**Stool lipids and bile acids in treatment-naive children with moderate/severe versus mild ulcerative colitis**

Stool was collected at diagnosis, before any treatment, from children with ulcerative colitis. Disease activity was graded with the Pediatric Ulcerative Colitis Activity Index (PUCAI), a clinical score of symptoms such as bleeding and stool frequency. Stool extracts were analysed by reversed-phase LC-MS in negative mode, which mainly captures fatty acids, eicosanoids, bile acids and other acidic metabolites.

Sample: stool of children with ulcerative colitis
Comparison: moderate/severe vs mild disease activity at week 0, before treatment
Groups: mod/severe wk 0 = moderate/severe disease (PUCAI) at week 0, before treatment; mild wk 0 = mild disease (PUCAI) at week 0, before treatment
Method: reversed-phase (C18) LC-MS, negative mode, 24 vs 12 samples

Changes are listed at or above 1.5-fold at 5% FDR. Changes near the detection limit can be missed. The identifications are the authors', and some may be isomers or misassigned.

Of 134 compounds compared, 1 was higher and 2 lower in “mod/severe wk 0” than in “mild wk 0”.

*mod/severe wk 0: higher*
N-Acetylalanine — 2.4x, 23/24 agree, q=0.02

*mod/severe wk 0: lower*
Oleanolic acid — 58x, 18/19 agree, q=0.004
Glu-Deoxycholic acid — 9.4x, 17/18 agree, q=0.02

Glu-deoxycholic acid is a secondary bile acid, made by gut bacteria, carrying an amino-acid conjugate, so its lower level in more active disease may reflect changes in the microbial community. Oleanolic acid is a plant triterpenoid taken in with food, so its large difference probably reflects what individual children ate rather than the disease itself. N-acetylalanine was higher in children with more active colitis.